**Protein abundance in human HaCaT keratinocytes carrying a scrambled control shRNA (rows 1–313 of 940)**

HaCaT is a spontaneously immortalised human skin keratinocyte line that is widely used as a model of the epidermis. These cells were stably transduced with a lentivirus carrying a non-targeting (scrambled) shRNA and selected with puromycin. They serve as the control for a filaggrin knockdown line. Whole cells were lysed and their proteins were measured by data-independent (SWATH) mass spectrometry after the cells had been grown for three days in medium depleted of serum vesicles.

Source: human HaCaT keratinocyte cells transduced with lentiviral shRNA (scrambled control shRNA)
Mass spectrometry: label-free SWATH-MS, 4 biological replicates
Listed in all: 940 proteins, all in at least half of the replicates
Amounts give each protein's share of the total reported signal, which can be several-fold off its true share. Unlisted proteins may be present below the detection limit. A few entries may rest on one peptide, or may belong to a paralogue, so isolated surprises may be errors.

Histone H4 (H4C1): 3.5%; Glyceraldehyde-3-phosphate dehydrogenase (GAPDH): 2.8%; Pyruvate kinase PKM (PKM): 2%; Peptidyl-prolyl cis-trans isomerase A (PPIA): 2%; Keratin, type II cytoskeletal 8 (KRT8): 1.9%; Elongation factor 1-alpha 1 (EEF1A1): 1.6%; Annexin A2 (ANXA2): 1.5%; Alpha-enolase (ENO1): 1.1%; Profilin-1 (PFN1): 1%; Heat shock cognate 71 kDa protein (HSPA8): 1%; Keratin, type I cytoskeletal 19 (KRT19): 1%; Fructose-bisphosphate aldolase A (ALDOA): 0.96%; Keratin, type II cytoskeletal 7 (KRT7): 0.95%; Histone H2B type 2-E (H2BC21): 0.94%; Triosephosphate isomerase (TPI1): 0.83%; Glutathione S-transferase P (GSTP1): 0.77%; Cofilin-1 (CFL1): 0.74%; Keratin, type II cytoskeletal 5 (KRT5): 0.72%; Phosphoglycerate kinase 1 (PGK1): 0.67%; Nucleophosmin (NPM1): 0.64%; Heterogeneous nuclear ribonucleoproteins A2/B1 (HNRNPA2B1): 0.64%; Elongation factor 2 (EEF2): 0.64%; Actin, cytoplasmic 1 (ACTB): 0.64%; Neuroblast differentiation-associated protein AHNAK (AHNAK): 0.63%; Heat shock 70 kDa protein 1B (HSPA1B): 0.62%; L-lactate dehydrogenase A chain (LDHA): 0.62%; Elongation factor 1-gamma (EEF1G): 0.59%; Peroxiredoxin-5, mitochondrial (PRDX5): 0.59%; Nucleolin (NCL): 0.58%; Peroxiredoxin-1 (PRDX1): 0.56%.
Heat shock protein beta-1 (HSPB1): 0.56%; Histone H1.5 (H1-5): 0.52%; Transgelin-2 (TAGLN2): 0.5%; Annexin A1 (ANXA1): 0.49%; Prelamin-A/C (LMNA): 0.49%; Heat shock protein HSP 90-alpha (HSP90AA1): 0.48%; Protein S100-A11 (S100A11): 0.45%; Peroxiredoxin-6 (PRDX6): 0.44%; Keratin, type I cytoskeletal 18 (KRT18): 0.44%; Heterogeneous nuclear ribonucleoprotein K (HNRNPK): 0.43%; 60 kDa heat shock protein, mitochondrial (HSPD1): 0.43%; Endoplasmic reticulum chaperone BiP (HSPA5): 0.42%; 14-3-3 protein sigma (SFN): 0.41%; Tubulin beta-4B chain (TUBB4B): 0.4%; Heterogeneous nuclear ribonucleoproteins C1/C2 (HNRNPC): 0.4%; D-3-phosphoglycerate dehydrogenase (PHGDH): 0.39%; Keratin, type I cytoskeletal 14 (KRT14): 0.39%; ATP synthase F(1) complex subunit beta, mitochondrial (ATP5F1B): 0.38%; Heterogeneous nuclear ribonucleoprotein A1 (HNRNPA1): 0.37%; Calmodulin-3 (CALM3): 0.37%; Tubulin beta chain (TUBB): 0.36%; GTP-binding nuclear protein Ran (RAN): 0.35%; Elongation factor 1-delta (EEF1D): 0.35%; Protein disulfide-isomerase (P4HB): 0.34%; 14-3-3 protein epsilon (YWHAE): 0.33%; Heat shock protein HSP 90-beta (HSP90AB1): 0.33%; Protein SET (SET): 0.33%; Serpin B5 (SERPINB5): 0.33%; Amino acid transporter heavy chain SLC3A2 (SLC3A2): 0.33%; Stress-70 protein, mitochondrial (HSPA9): 0.32%.
Malate dehydrogenase, mitochondrial (MDH2): 0.31%; Prohibitin 1 (PHB1): 0.3%; Small ribosomal subunit protein eS1 (RPS3A): 0.3%; Large ribosomal subunit protein P2 (RPLP2): 0.29%; Protein disulfide-isomerase A3 (PDIA3): 0.29%; ATP synthase F(1) complex subunit alpha, mitochondrial (ATP5F1A): 0.29%; Peptidyl-prolyl cis-trans isomerase B (PPIB): 0.29%; L-lactate dehydrogenase B chain (LDHB): 0.28%; Eukaryotic translation initiation factor 5A-1 (EIF5A): 0.28%; Small ribosomal subunit protein uS9 (RPS16): 0.27%; Large ribosomal subunit protein uL4 (RPL4): 0.27%; Complement component 1 Q subcomponent-binding protein, mitochondrial (C1QBP): 0.27%; Adenosylhomocysteinase (AHCY): 0.27%; Filamin-A (FLNA): 0.26%; Small ribosomal subunit protein uS2 (RPSA): 0.25%; Small ribosomal subunit protein uS3 (RPS3): 0.25%; ADP/ATP translocase 2 (SLC25A5): 0.25%; 14-3-3 protein zeta/delta (YWHAZ): 0.25%; Keratin, type II cytoskeletal 6A (KRT6A): 0.25%; Desmoplakin (DSP): 0.25%; Keratin, type I cytoskeletal 17 (KRT17): 0.24%; Large ribosomal subunit protein eL27 (RPL27): 0.23%; 10 kDa heat shock protein, mitochondrial (HSPE1): 0.23%; Ubiquitin-ribosomal protein eS31 fusion protein (RPS27A): 0.23%; Stress-induced-phosphoprotein 1 (STIP1): 0.23%; Heterogeneous nuclear ribonucleoprotein M (HNRNPM): 0.22%; Large ribosomal subunit protein uL10 (RPLP0): 0.21%; Small ribosomal subunit protein uS7 (RPS5): 0.21%; Nucleoside diphosphate kinase B (NME2): 0.21%; Transketolase (TKT): 0.21%.
Large ribosomal subunit protein uL1 (RPL10A): 0.21%; Small ribosomal subunit protein eS12 (RPS12): 0.21%; Junction plakoglobin (JUP): 0.2%; Small ribosomal subunit protein uS13 (RPS18): 0.2%; Myosin-9 (MYH9): 0.2%; Eukaryotic initiation factor 4A-I (EIF4A1): 0.2%; Caveolae-associated protein 1 (CAVIN1): 0.2%; Thioredoxin (TXN): 0.2%; Elongation factor Tu, mitochondrial (TUFM): 0.2%; Tryptophan--tRNA ligase, cytoplasmic (WARS1): 0.19%; Endoplasmin (HSP90B1): 0.19%; Small ribosomal subunit protein RACK1 (RACK1): 0.19%; Small ribosomal subunit protein eS4, X isoform (RPS4X): 0.19%; Plastin-3 (PLS3): 0.19%; Sodium/potassium-transporting ATPase subunit alpha-1 (ATP1A1): 0.19%; Peroxiredoxin-2 (PRDX2): 0.19%; Tropomyosin alpha-3 chain (TPM3): 0.19%; Galectin-1 (LGALS1): 0.19%; Rab GDP dissociation inhibitor beta (GDI2): 0.19%; Non-selective voltage-gated ion channel VDAC2 (VDAC2): 0.18%; Ubiquitin-like modifier-activating enzyme 1 (UBA1): 0.18%; Prohibitin-2 (PHB2): 0.18%; Small ribosomal subunit protein uS15 (RPS13): 0.18%; Clathrin heavy chain 1 (CLTC): 0.18%; Myosin light polypeptide 6 (MYL6): 0.18%; C-1-tetrahydrofolate synthase, cytoplasmic (MTHFD1): 0.18%; Calnexin (CANX): 0.18%; Histone H2A.V (H2AZ2): 0.18%; Fascin (FSCN1): 0.18%; X-ray repair cross-complementing protein 6 (XRCC6): 0.18%.
Small ribosomal subunit protein eS8 (RPS8): 0.17%; Small ribosomal subunit protein uS5 (RPS2): 0.17%; Beta-actin-like protein 2 (ACTBL2): 0.17%; Phosphoserine aminotransferase (PSAT1): 0.17%; Large ribosomal subunit protein uL30 (RPL7): 0.17%; Hypoxanthine-guanine phosphoribosyltransferase (HPRT1): 0.17%; Large ribosomal subunit protein eL24 (RPL24): 0.17%; Ras GTPase-activating-like protein IQGAP1 (IQGAP1): 0.17%; Heterogeneous nuclear ribonucleoprotein D0 (HNRNPD): 0.17%; Calpain-1 catalytic subunit (CAPN1): 0.17%; Protein S100-A10 (S100A10): 0.17%; Actin, alpha skeletal muscle (ACTA1): 0.16%; Protein disulfide-isomerase A6 (PDIA6): 0.16%; T-complex protein 1 subunit beta (CCT2): 0.16%; Polyadenylate-binding protein 1 (PABPC1): 0.16%; Lysine--tRNA ligase (KARS1): 0.16%; Heterogeneous nuclear ribonucleoprotein U (HNRNPU): 0.16%; Large ribosomal subunit protein uL22 (RPL17): 0.16%; Thioredoxin domain-containing protein 17 (TXNDC17): 0.16%; T-complex protein 1 subunit zeta (CCT6A): 0.16%; T-complex protein 1 subunit theta (CCT8): 0.16%; Lysosome-associated membrane glycoprotein 2 (LAMP2): 0.16%; Alpha-actinin-1 (ACTN1): 0.16%; Polypyrimidine tract-binding protein 1 (PTBP1): 0.16%; POTE ankyrin domain family member I (POTEI): 0.15%; Proliferating cell nuclear antigen (PCNA): 0.15%; Glycine--tRNA ligase (GARS1): 0.15%; Cathepsin D (CTSD): 0.15%; RNA-binding motif protein, X chromosome (RBMX): 0.15%; Ras-related protein Rab-7a (RAB7A): 0.15%.
Transaldolase (TALDO1): 0.15%; ADP-ribosylation factor 1 (ARF1): 0.15%; Myosin regulatory light chain 12A (MYL12A): 0.15%; Large ribosomal subunit protein eL6 (RPL6): 0.15%; Large ribosomal subunit protein uL11 (RPL12): 0.15%; Large ribosomal subunit protein uL15 (RPL27A): 0.15%; Glucosidase 2 subunit beta (PRKCSH): 0.15%; PDZ and LIM domain protein 1 (PDLIM1): 0.15%; Inosine-5'-monophosphate dehydrogenase 2 (IMPDH2): 0.15%; Glutamate dehydrogenase 1, mitochondrial (GLUD1): 0.14%; Small ribosomal subunit protein eS7 (RPS7): 0.14%; Neutral alpha-glucosidase AB (GANAB): 0.14%; Tubulin alpha-1C chain (TUBA1C): 0.14%; Importin subunit beta-1 (KPNB1): 0.14%; X-ray repair cross-complementing protein 5 (XRCC5): 0.14%; Serine/arginine-rich splicing factor 1 (SRSF1): 0.14%; Far upstream element-binding protein 2 (KHSRP): 0.14%; 14-3-3 protein theta (YWHAQ): 0.14%; T-complex protein 1 subunit delta (CCT4): 0.14%; Serine--tRNA ligase, cytoplasmic (SARS1): 0.14%; Fatty acid synthase (FASN): 0.14%; Thioredoxin-dependent peroxide reductase, mitochondrial (PRDX3): 0.14%; ATP-citrate synthase (ACLY): 0.14%; Hepatoma-derived growth factor (HDGF): 0.13%; Elongation factor 1-beta (EEF1B2): 0.13%; Aspartate aminotransferase, mitochondrial (GOT2): 0.13%; 14-3-3 protein beta/alpha (YWHAB): 0.13%; 6-phosphogluconate dehydrogenase, decarboxylating (PGD): 0.13%; Alpha-actinin-4 (ACTN4): 0.13%; Isocitrate dehydrogenase [NADP] cytoplasmic (IDH1): 0.13%.
Calreticulin (CALR): 0.13%; DNA repair nuclease/redox regulator APEX1 (APEX1): 0.13%; Small ribosomal subunit protein eS10 (RPS10): 0.13%; Parkinson disease protein 7 (PARK7): 0.13%; Carbonic anhydrase 2 (CA2): 0.13%; Bifunctional purine biosynthesis protein ATIC (ATIC): 0.13%; Inorganic pyrophosphatase (PPA1): 0.13%; Interleukin enhancer-binding factor 3 (ILF3): 0.12%; Serpin H1 (SERPINH1): 0.12%; Dolichyl-diphosphooligosaccharide--protein glycosyltransferase subunit 1 (RPN1): 0.12%; Phosphoglycerate mutase 1 (PGAM1): 0.12%; Leucine-rich repeat-containing protein 59 (LRRC59): 0.12%; Prosaposin (PSAP): 0.12%; Proteasome activator complex subunit 1 (PSME1): 0.12%; Catenin delta-1 (CTNND1): 0.12%; Annexin A5 (ANXA5): 0.12%; Plasminogen activator inhibitor 2 (SERPINB2): 0.12%; Moesin (MSN): 0.12%; Retinaldehyde dehydrogenase 3 (ALDH1A3): 0.12%; Ras-related C3 botulinum toxin substrate 1 (RAC1): 0.12%; Large ribosomal subunit protein uL6 (RPL9): 0.12%; Keratin, type I cytoskeletal 15 (KRT15): 0.12%; Calpain small subunit 1 (CAPNS1): 0.12%; Eukaryotic translation initiation factor 2 subunit 1 (EIF2S1): 0.12%; Large ribosomal subunit protein eL18 (RPL18): 0.12%; Heterogeneous nuclear ribonucleoprotein H (HNRNPH1): 0.12%; High mobility group protein B1 (HMGB1): 0.11%; Filamin-B (FLNB): 0.11%; Small ribosomal subunit protein eS21 (RPS21): 0.11%; Large ribosomal subunit protein uL13 (RPL13A): 0.11%.
D-dopachrome decarboxylase (DDT): 0.11%; Poly [ADP-ribose] polymerase 1 (PARP1): 0.11%; Catenin alpha-1 (CTNNA1): 0.11%; Annexin A3 (ANXA3): 0.11%; Heterogeneous nuclear ribonucleoprotein F (HNRNPF): 0.11%; ATP synthase peripheral stalk subunit OSCP, mitochondrial (ATP5PO): 0.11%; Proteasome subunit alpha type-4 (PSMA4): 0.11%; Serine hydroxymethyltransferase, mitochondrial (SHMT2): 0.11%; LIM and SH3 domain protein 1 (LASP1): 0.11%; Large ribosomal subunit protein eL8 (RPL7A): 0.11%; Galectin-3 (LGALS3): 0.11%; Large ribosomal subunit protein eL14 (RPL14): 0.11%; Keratin, type I cytoskeletal 13 (KRT13): 0.11%; T-complex protein 1 subunit eta (CCT7): 0.11%; Ezrin (EZR): 0.11%; RNA-binding protein FUS (FUS): 0.11%; Malate dehydrogenase, cytoplasmic (MDH1): 0.11%; Copine-3 (CPNE3): 0.11%; Large ribosomal subunit protein uL3 (RPL3): 0.11%; Chloride intracellular channel protein 1 (CLIC1): 0.11%; Ran-specific GTPase-activating protein (RANBP1): 0.11%; Deoxyuridine 5'-triphosphate nucleotidohydrolase, mitochondrial (DUT): 0.11%; Cytochrome c oxidase subunit 2 (MT-CO2): 0.11%; Serine/threonine-protein phosphatase 2A 65 kDa regulatory subunit A alpha isoform (PPP2R1A): 0.11%; Transitional endoplasmic reticulum ATPase (VCP): 0.11%; Thymosin beta-4 (TMSB4X): 0.11%; Large ribosomal subunit protein eL36 (RPL36): 0.11%; Ribonuclease inhibitor (RNH1): 0.11%; Large ribosomal subunit protein uL14 (RPL23): 0.1%; Adenylyl cyclase-associated protein 1 (CAP1): 0.1%.
T-complex protein 1 subunit alpha (TCP1): 0.1%; Large ribosomal subunit protein uL18 (RPL5): 0.1%; Heterogeneous nuclear ribonucleoprotein L (HNRNPL): 0.1%; Trifunctional enzyme subunit alpha, mitochondrial (HADHA): 0.1%; Large ribosomal subunit protein uL23 (RPL23A): 0.1%; Proliferation-associated protein 2G4 (PA2G4): 0.1%; Glycogen phosphorylase, brain form (PYGB): 0.1%; Transcription intermediary factor 1-beta (TRIM28): 0.1%; Small ribosomal subunit protein uS10 (RPS20): 0.1%; Glutaredoxin-3 (GLRX3): 0.1%; Protein disulfide-isomerase A4 (PDIA4): 0.1%; Small ribosomal subunit protein eS6 (RPS6): 0.1%; Phosphatidylethanolamine-binding protein 1 (PEBP1): 0.1%; Myoferlin (MYOF): 0.099%; Small ribosomal subunit protein uS8 (RPS15A): 0.099%; Unconventional myosin-Ib (MYO1B): 0.099%; Large ribosomal subunit protein uL2 (RPL8): 0.098%; Aminopeptidase B (RNPEP): 0.098%; Acidic leucine-rich nuclear phosphoprotein 32 family member B (ANP32B): 0.098%; Integrin beta-1 (ITGB1): 0.098%; Proteasome subunit alpha type-1 (PSMA1): 0.097%; Non-selective voltage-gated ion channel VDAC1 (VDAC1): 0.096%; Small ribosomal subunit protein uS11 (RPS14): 0.095%; Arginine--tRNA ligase, cytoplasmic (RARS1): 0.095%; Lysosome-associated membrane glycoprotein 1 (LAMP1): 0.094%; Eukaryotic translation initiation factor 3 subunit B (EIF3B): 0.094%; ATP-dependent 6-phosphofructokinase, platelet type (PFKP): 0.093%; Fatty acid CoA ligase Acsl3 (ACSL3): 0.093%; Small ribosomal subunit protein eS19 (RPS19): 0.092%; Small nuclear ribonucleoprotein Sm D2 (SNRPD2): 0.092%.
Eukaryotic translation initiation factor 3 subunit C (EIF3C): 0.092%; Creatine kinase U-type, mitochondrial (CKMT1A): 0.092%; Heterogeneous nuclear ribonucleoprotein A3 (HNRNPA3): 0.092%; Acidic leucine-rich nuclear phosphoprotein 32 family member A (ANP32A): 0.091%; Tropomyosin alpha-4 chain (TPM4): 0.091%; Glycogen phosphorylase, liver form (PYGL): 0.091%; Probable ATP-dependent RNA helicase DDX5 (DDX5): 0.091%; Transmembrane glycoprotein NMB (GPNMB): 0.09%; Small ribosomal subunit protein uS17 (RPS11): 0.09%; Small ribosomal subunit protein eS26 (RPS26): 0.09%; Large ribosomal subunit protein eL13 (RPL13): 0.089%; NHP2-like protein 1 (SNU13): 0.089%; T-complex protein 1 subunit gamma (CCT3): 0.089%; Small nuclear ribonucleoprotein Sm D3 (SNRPD3): 0.089%; Cytosolic non-specific dipeptidase (CNDP2): 0.088%; Heterogeneous nuclear ribonucleoprotein Q (SYNCRIP): 0.087%; Tumor-associated calcium signal transducer 2 (TACSTD2): 0.087%; UV excision repair protein RAD23 homolog B (RAD23B): 0.085%; Phenylalanine--tRNA ligase beta subunit (FARSB): 0.084%; Interleukin enhancer-binding factor 2 (ILF2): 0.084%; Keratin, type II cytoskeletal 1 (KRT1): 0.084%; Prostaglandin E synthase 3 (PTGES3): 0.084%; Ribosomal protein uL24-like (RPL26L1): 0.084%; Endoplasmic reticulum resident protein 29 (ERP29): 0.084%; FACT complex subunit SPT16 (SUPT16H): 0.084%; Poly(rC)-binding protein 1 (PCBP1): 0.083%; Actin-related protein 2 (ACTR2): 0.083%; Translationally-controlled tumor protein (TPT1): 0.083%; Ubiquitin carboxyl-terminal hydrolase 5 (USP5): 0.083%; Proteasome subunit alpha type-7 (PSMA7): 0.082%.
RuvB-like 2 (RUVBL2): 0.082%; 26S proteasome non-ATPase regulatory subunit 11 (PSMD11): 0.081%; Prothymosin alpha (PTMA): 0.081%; Large ribosomal subunit protein eL30 (RPL30): 0.081%; Aspartate aminotransferase, cytoplasmic (GOT1): 0.079%; Serine/arginine-rich splicing factor 3 (SRSF3): 0.079%; Leukocyte elastase inhibitor (SERPINB1): 0.079%; Trifunctional enzyme subunit beta, mitochondrial (HADHB): 0.079%; Ras-related protein Rap-1b (RAP1B): 0.079%; Glucose-6-phosphate isomerase (GPI): 0.078%; Transferrin receptor protein 1 (TFRC): 0.078%; Macrophage migration inhibitory factor (MIF): 0.078%; Large ribosomal subunit protein uL5 (RPL11): 0.078%.

Histone H4, glycolytic enzymes (GAPDH, PKM, ENO1, ALDOA, TPI1, PGK1) and cytoskeletal regulators such as profilin-1 and cofilin-1 are among the most abundant proteins. Besides the basal epidermal keratins KRT5 and KRT14, the simple-epithelial keratins KRT8, KRT18, KRT19 and KRT7 are prominent. These simple-epithelial keratins are typical of HaCaT cells in submerged culture rather than of the differentiated epidermis.